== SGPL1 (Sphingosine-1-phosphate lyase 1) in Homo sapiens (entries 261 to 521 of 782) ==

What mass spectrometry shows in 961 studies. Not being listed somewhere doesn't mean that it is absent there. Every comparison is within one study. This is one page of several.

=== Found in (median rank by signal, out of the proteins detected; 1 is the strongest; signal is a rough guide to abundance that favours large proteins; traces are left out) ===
* bone marrow stromal stem cells  #1600 of 3700 (1 study)
* limbal epithelial stem cells  #1700 of 4100 (1 study)
* paraganglioma  #1500 of 3500 (1 study)
* WaGa cells (Homo sapiens with Merkel cell polyomavirus)  #1700 of 4200 (1 study)
* Panc-1 cells  #2100 of 6200 (6 studies, 500 to 2400)
* keratinocytes  #1700 of 4100 (6 studies, 840 to 2100)
* tonsil  #1900 of 5000 (1 study)
* naive pluripotent stem cells  #1700 of 4300 (1 study)
* brain  #2000 of 5700 (2 studies, 1300 to 2800)
* HFFF2 cells  #2200 of 6700 (1 study)
* Burkitt lymphoma tumor  #1900 of 4900 (1 study)
* stem cell-derived cerebral organoids  #2000 of 5600 (1 study)
* nasal epithelium ALI culture  #1700 of 4300 (1 study)
* intrahepatic cholangiocarcinoma cell lines  #1400 of 2700 (1 study)
* T24 cells  #2000 of 5700 (3 studies, 1600 to 2900)
* HT-1080 cells  #2200 of 6600 (4 studies, 1600 to 2700)
* Capan-2 cells  #1300 of 2400 (3 studies, 780 to 1400)
* nasal epithelium ALI culture (Homo sapiens with Severe acute respiratory syndrome coronavirus 2)  #1800 of 4300 (1 study)
* luminal progenitor cells  #2000 of 5800 (1 study)
* colon  #1800 of 4400 (5 studies, 1600 to 3300)
* BPH1 cells  #1100 of 1600 (1 study)
* metastatic pancreatic ductal adenocarcinoma tumor  #2200 of 7000 (1 study)
* ventricular zone  #1400 of 2600 (1 study)
* THP-1 macrophages (Homo sapiens with Vaccinia virus)  #2300 of 7200 (1 study)
* induced pluripotent stem cells  #2300 of 7300 (17 studies, middle half 1700 to 2300)
* SW1463 cells  #2500 of 8600 (1 study)
* pericytes (Homo sapiens with Human immunodeficiency virus 1 with Severe acute respiratory syndrome coronavirus 2)  #2200 of 6500 (1 study)
* H226 cells  #1500 of 3100 (1 study)
* SK-OV-3 cells  #1900 of 4800 (3 studies, 1800 to 2500)
* OVSAHO cells  #1900 of 5000 (1 study)
* lung tumor  #1900 of 4700 (5 studies, 1300 to 4200)
* Hep3B2.1-7 cells  #2200 of 6600 (1 study)
* pericytes (Homo sapiens with Severe acute respiratory syndrome coronavirus 2)  #2200 of 6500 (1 study)
* A673 cells  #2100 of 5900 (2 studies, 1300 to 2900)
* MRC-5 cells  #1900 of 4700 (2 studies)
* monocytes  #1500 of 2900 (2 studies, 1200 to 1800)
* HBEC3-KT cells  #1900 of 4600 (1 study)
* hTERT-BJ-5ta fibroblasts  #1300 of 2300 (1 study)
* MKL-1 cells (Homo sapiens with Merkel cell polyomavirus)  #1700 of 3900 (1 study)
* air-liquid interface bronchial epithelial cultures (Homo sapiens with Rhinovirus C)  #1200 of 1900 (1 study)
* T cells  #1900 of 4600 (4 studies, 1300 to 3600)
* iPSC-derived neurons  #2300 of 6800 (6 studies, 1500 to 2600)
* embryoid bodies  #2400 of 7200 (1 study)
* endometrium  #1800 of 4000 (1 study)
* DKFZ-BT40 cells  #2100 of 5600 (1 study)
* pancreas  #2200 of 6200 (3 studies, 1900 to 2400)
* amniotic fluid cells  #1500 of 2700 (1 study)
* PL45 cells  #1400 of 2500 (1 study)
* DU145 cells  #2300 of 6200 (2 studies, 2100 to 2400)
* epidermis  #1200 of 1900 (1 study)
* TT cells  #2600 of 8100 (1 study)
* jejunal enteroids  #2400 of 6700 (1 study)
* stem cell-derived islets  #2000 of 4700 (1 study)
* BT12 cells  #1400 of 2400 (1 study)
* cortical plate  #1500 of 2600 (1 study)
* brain organoids (Homo sapiens with Oropouche virus)  #2100 of 5200 (1 study)
* adrenal gland  #2300 of 6300 (3 studies, 2300 to 3800)
* N/TERT keratinocytes  #2000 of 4700 (1 study)
* pancreatic duct-like organoids  #2100 of 5200 (2 studies, 1800 to 2500)
* monocyte-derived dendritic cells  #1400 of 2100 (1 study)
* lentoid bodies  #2800 of 8700 (1 study)
* HepAD38 cells  #2000 of 4400 (1 study)
* choroid plexus organoids  #2400 of 6300 (1 study)
* pancreatic tumor epithelium  #1700 of 3200 (1 study)
* HEK293 cells  #2400 of 6700 (38 studies, middle half 1800 to 2900)
* honeycomb cyst airway  #1800 of 3500 (1 study)
* fibroblasts (Homo sapiens with Murine respirovirus)  #2600 of 7300 (1 study)
* GAMG cells  #2500 of 7000 (2 studies, 1400 to 3600)
* Huh-7 Lunet cells  #1600 of 2700 (1 study)
* intracellular in epithelial cells (Pseudomonas aeruginosa with Homo sapiens)  #1900 of 4200 (1 study)
* exocrine pancreas parenchyma  #2300 of 5900 (1 study)
* CD8+ CAR-T cells  #2400 of 6400 (1 study)
* granulosa cells  #2000 of 4600 (3 studies, 1300 to 2000)
* ReN-derived astrocytes  #1500 of 2300 (1 study)
* mesenchymal stem cells  #2100 of 4800 (4 studies, 1200 to 3400)
* A549 cells (Homo sapiens with Severe acute respiratory syndrome coronavirus 2)  #1900 of 4100 (4 studies, 1600 to 2100)
* breast cell lines  #1500 of 2300 (1 study)
* perirhinal cortex  #2100 of 4900 (1 study)
* HFF-1 cells  #2600 of 7200 (2 studies, 2100 to 3100)
* bronchial epithelial cells (Homo sapiens with Severe acute respiratory syndrome-related coronavirus)  #2200 of 5400 (1 study)
* HPNE cells  #2100 of 4900 (1 study)
* MDA-MB-231 cells  #2200 of 5000 (26 studies, middle half 1400 to 2600)
* HFFF-TERT fibroblasts (Homo sapiens with human cytomegalovirus)  #2600 of 7300 (1 study)
* SUM159PT cells  #2300 of 5600 (4 studies, 2200 to 3500)
* pluripotent stem cell-derived neurons  #2000 of 4100 (1 study)
* HEK293T cells (Homo sapiens with Severe acute respiratory syndrome coronavirus 2)  #2200 of 5200 (1 study)
* JHOC-5 cells  #2500 of 6900 (2 studies, 1600 to 3500)
* colon mucosa  #2000 of 4200 (3 studies, 1800 to 3000)
* THP-1 macrophages  #2300 of 5500 (5 studies, 1300 to 3200)
* fibroblasts  #2500 of 6800 (5 studies, 1200 to 2800)
* jejunal mucosa  #2500 of 6400 (1 study)
* CaOV3 cells  #2200 of 5000 (1 study)
* cultured breast cell line  #2600 of 6900 (1 study)
* mesangial cells  #2600 of 6800 (1 study)
* tumor-associated macrophages  #2100 of 4700 (2 studies, 310 to 3900)
* HD-MB03 cells  #2000 of 4300 (2 studies, 2000 to 2100)
* HCC1937 cells  #2000 of 4100 (1 study)
* iPS cells  #1900 of 3800 (4 studies, 1900 to 2000)
* NALM-6 cells  #2800 of 8100 (1 study)
* MEL202 R625G-DEG cells  #2800 of 7900 (1 study)
* carotid atherosclerotic plaque  #2100 of 4400 (1 study)
* H4 cells  #2300 of 5100 (1 study)
* medulloblastoma  #2800 of 7700 (2 studies, 2000 to 3500)
* HUVEC-CS cells  #2400 of 5900 (1 study)
* bronchial epithelial cells (Homo sapiens with Severe acute respiratory syndrome coronavirus 2)  #2300 of 5400 (1 study)
* cancer-associated fibroblasts  #2600 of 6700 (2 studies, 2400 to 2800)
* UM-UC-3 cells  #2100 of 4100 (2 studies, 1800 to 2300)
* RKO cells  #2600 of 6500 (6 studies, 1700 to 3400)
* TEX cells  #2600 of 6800 (1 study)
* exocrine pancreas  #2400 of 5800 (2 studies, 2300 to 2600)
* pancreatic ductal adenocarcinoma xenograft (Homo sapiens with Mus musculus)  #1700 of 2800 (1 study)
* hESC-derived organoids  #2700 of 7200 (1 study)
* CHLA-266 cells  #1700 of 2700 (1 study)
* SeAx cells  #1900 of 3500 (1 study)
* SK-HEP-1 cells  #2000 of 3600 (1 study)
* nasal mucosa  #2000 of 4000 (1 study)
* U251 cells  #2700 of 6600 (2 studies, 1500 to 3800)
* AML cells  #2500 of 5700 (3 studies, 2400 to 3700)
* KGN cells  #2200 of 4600 (2 studies, 2200 to 2300)
* H4 neuroglioma cells  #1900 of 3500 (1 study)
* KM12L4a cells  #2500 of 5600 (1 study)
* trophectoderm stem cells  #1800 of 3000 (1 study)
* Panc 10.05 cells  #2500 of 5500 (1 study)
* lung adenocarcinoma cells  #2800 of 7100 (2 studies, 1600 to 4000)
* pluripotent stem cells  #2500 of 5600 (1 study)
* Jurkat cells  #2700 of 6500 (11 studies, middle half 2200 to 3500)
* SCaBER cells  #2500 of 5400 (1 study)
* IGROV1 cells  #2400 of 5200 (1 study)
* AC16 cells  #2700 of 6500 (2 studies, 1700 to 3700)
* CD4+CCR6+ T cells  #2400 of 5000 (1 study)
* cancer cell lines  #2800 of 6900 (2 studies, 2200 to 3400)
* HCT-15 cells  #2500 of 5400 (1 study)
* cardiac microtissue  #1900 of 3300 (1 study)
* AML blasts  #2600 of 5800 (2 studies, 2000 to 3100)
* skeletal muscle fibers  #1900 of 3200 (1 study)
* T-ALL cells  #2900 of 7500 (1 study)
* melanoma  #2700 of 6100 (2 studies, 2300 to 3000)
* CA1 region of hippocampus  #2500 of 5300 (1 study)
* THP-1 cells  #2700 of 6000 (5 studies, 2000 to 3600)
* iPSC-derived podocytes  #2000 of 3400 (1 study)
* RPE1 cells  #2500 of 5100 (2 studies, 2200 to 2700)
* 1321N1 cells  #3600 of 11000 (1 study)
* thoracic aorta  #2800 of 6800 (1 study)
* DKFZ-BT66 cells  #2600 of 5700 (1 study)
* brainstem organoids  #1900 of 3000 (1 study)
* frontal lobe  #1900 of 3000 (1 study)
* CD4+ T cells  #3000 of 7700 (2 studies, 1900 to 4100)
* pancreatic stellate cells  #2200 of 4200 (1 study)
* muscle-tendon tissue  #1900 of 3000 (1 study)
* A549-ACE2 cells  #2600 of 5700 (3 studies, 710 to 3000)
* JSQ-3 cells  #2000 of 3300 (1 study)
* diffuse intrinsic pontine glioma cells  #2000 of 3300 (1 study)
* patient-derived glioblastoma cells  #2200 of 4100 (1 study)
* SNU-387 cells  #2800 of 6300 (2 studies, 2300 to 3300)
* germinal vesicle oocytes  #2700 of 6000 (1 study)
* MOLT-4 cells  #2800 of 6100 (1 study)
* skin fibroblasts  #2700 of 5700 (3 studies, 2600 to 3300)
* HMy2.C1R cells  #3100 of 7700 (1 study)
* skin  #2400 of 4700 (5 studies, 560 to 3200)
* liver sinusoidal endothelial cells  #2900 of 6800 (1 study)
* high-grade glioma  #2400 of 4600 (1 study)
* NT2-D1 cells  #2500 of 4800 (1 study)
* HEK293T cells  #2800 of 6300 (26 studies, middle half 2300 to 3500)
* A1847 cells  #2400 of 4400 (1 study)
* tumor pericytes  #2700 of 5600 (1 study)
* A549-ACE2 cells (Homo sapiens with Severe acute respiratory syndrome-related coronavirus)  #2700 of 5700 (1 study)
* HAP1 cells  #3000 of 7100 (8 studies, middle half 2600 to 3500)
* transplanted colon organoids  #2500 of 4700 (1 study)
* ABC-1 cells  #2100 of 3300 (1 study)
* anterior lens capsule  #2700 of 5500 (1 study)
* LM2 cells  #3100 of 7400 (1 study)
* HEK293A cells  #2400 of 4400 (1 study)
* dermal fibroblasts  #2900 of 6200 (4 studies, 1700 to 5100)
* BxPC-3 cells  #2100 of 3400 (2 studies)
* trophoblast stem cells  #2600 of 5200 (2 studies, 2500 to 2800)
* kidney organoids  #2300 of 3800 (2 studies, 2200 to 2300)
* RPTEC/TERT1 cells  #2300 of 4000 (1 study)
* bone marrow mesenchymal stromal cells  #2600 of 4800 (2 studies, 2500 to 2700)
* PeTa cells  #2300 of 3700 (1 study)
* 2102Ep cells  #2100 of 3200 (1 study)
* HUVEC  #3000 of 6500 (5 studies, 2600 to 4900)
* iPSC-derived midbrain dopaminergic neurons  #3100 of 6800 (2 studies, 2600 to 3600)
* A549-ACE2 cells (Homo sapiens with Severe acute respiratory syndrome coronavirus 2)  #2800 of 5700 (3 studies, 660 to 2900)
* SK-N-BE(2)-C cells  #2600 of 4700 (1 study)
* A375 cells  #3100 of 7000 (6 studies, 2500 to 5000)
* iPSC-derived myoblasts  #2900 of 5700 (1 study)
* skeletal muscle myotubes  #2200 of 3300 (1 study)
* AsPC-1 cells  #2800 of 5300 (2 studies, 2700 to 2800)
* SK-MEL-2 cells  #3100 of 6600 (1 study)
* sperm  #2700 of 5000 (4 studies, 2000 to 3200)
* cardiac organoids  #2700 of 5000 (2 studies, 2300 to 3000)
* SK-MEL-28 cells  #4000 of 11000 (1 study)
* HEK293 Flp-In cells  #3500 of 8400 (1 study)
* pancreatic stroma  #2800 of 5300 (1 study)
* peripheral blood leukemia cells  #2900 of 5600 (3 studies, 2400 to 3300)
* CHME3 cells  #2400 of 3800 (1 study)
* MelJuSo cells  #2700 of 5000 (2 studies, 1500 to 3900)
* Caki-1 cells  #2300 of 3400 (1 study)
* U937 cells  #3200 of 6800 (2 studies, 2900 to 3500)
* breast  #3200 of 6600 (2 studies, 2600 to 3700)
* kidney tubulointerstitium  #3200 of 6800 (1 study)
* HFFF-TERT fibroblasts  #3200 of 6900 (2 studies, 2700 to 3800)
* HFFF-TERT fibroblasts (Homo sapiens with Vaccinia virus)  #3200 of 6900 (2 studies, 2700 to 3800)
* meibomian gland carcinoma cells  #2400 of 3800 (1 study)
* intermediate monocytes  #2500 of 4100 (1 study)
* foreskin fibroblasts  #3300 of 7200 (1 study)
* peripheral blood mononuclear cells  #3100 of 6100 (4 studies, 1900 to 3800)
* medulloblastoma tumor  #3600 of 8300 (1 study)
* QBI-293 cells  #3300 of 7000 (1 study)
* HSB-2 cells  #2300 of 3300 (1 study)
* colorectal adenoma  #2900 of 5200 (2 studies, 2800 to 3000)
* blood outgrowth endothelial cells  #3600 of 8300 (1 study)
* ChiPS4 cells  #2500 of 3900 (1 study)
* ACHN cells  #2300 of 3400 (1 study)
* pancreatic cancer cell lines  #2400 of 3500 (1 study)
* KM12SM cells  #3300 of 6700 (1 study)
* peripheral blood AML blasts  #3000 of 5500 (1 study)
* kidney  #2700 of 4500 (3 studies, 1400 to 3600)
* CD34+ hematopoietic stem/progenitor cells  #3400 of 7000 (1 study)
* CD4+ CAR-T cells  #2900 of 5100 (1 study)
* bronchoalveolar lavage fluid  #2800 of 4600 (1 study)
* neutrophils  #2900 of 5000 (1 study)
* HFF cells infected with parasites (Toxoplasma gondii with Homo sapiens)  #2600 of 4000 (1 study)
* coronary artery smooth muscle cells  #2600 of 3800 (1 study)
* BeWo b30 cells  #2600 of 4000 (1 study)
* brainstem  #2700 of 4000 (1 study)
* acute myeloid leukemia cells  #2700 of 4300 (1 study)
* SW1990 cells  #3500 of 7000 (1 study)
* 143B cells  #2800 of 4500 (1 study)
* HCCLM3 cells  #3200 of 5800 (1 study)
* peripheral blood leukocytes  #2700 of 4100 (1 study)
* KBM-7 cells  #3700 of 7500 (1 study)
* KM12C cells  #3500 of 6800 (1 study)
* prefrontal cortex  #4000 of 8500 (1 study)
* hippocampus  #3100 of 5300 (1 study)
* thyroid gland  #2700 of 4000 (1 study)
* articular chondrocytes  #3800 of 7200 (1 study)
* KCNR cells  #4100 of 8700 (1 study)
* placenta barrier model  #3700 of 7000 (1 study)
* liver endothelial cells  #4100 of 8400 (1 study)
* leukemic stem/progenitor cells  #3900 of 7800 (1 study)
* Ewing sarcoma cells  #3800 of 7300 (1 study)
* OCI-Ly1 cells  #4000 of 7900 (1 study)
* MAST109 cells  #4200 of 8700 (1 study)
* retinal pigment epithelium  #3800 of 7100 (1 study)
* Mast97 cells  #4200 of 8700 (1 study)
* K562 cells  #3900 of 7300 (10 studies, middle half 3600 to 4500)
* kidney cortex  #3600 of 6200 (1 study)
* EBC-1 cells  #3900 of 7100 (1 study)
* U1 cells (Homo sapiens with Human immunodeficiency virus 1)  #3700 of 6400 (1 study)
* blood neutrophils  #3100 of 4500 (3 studies, 3000 to 3100)
* umbilical vein endothelial cells  #3700 of 6200 (2 studies, 3100 to 4200)
* colon cancer cells  #3600 of 6100 (1 study)
* Ramos cells  #3400 of 5400 (2 studies, 2900 to 4000)
* MV4-11 cells  #4100 of 7400 (3 studies, 3000 to 4300)
* HL-60 cells  #3700 of 5700 (3 studies, 3100 to 4000)
* naive T cells  #3600 of 5400 (1 study)
* synovial membrane  #4100 of 7000 (1 study)
* kidney endothelial cells  #4600 of 8500 (1 study)
* SEM cells  #4500 of 8100 (1 study)
* blastocyst  #3800 of 5800 (1 study)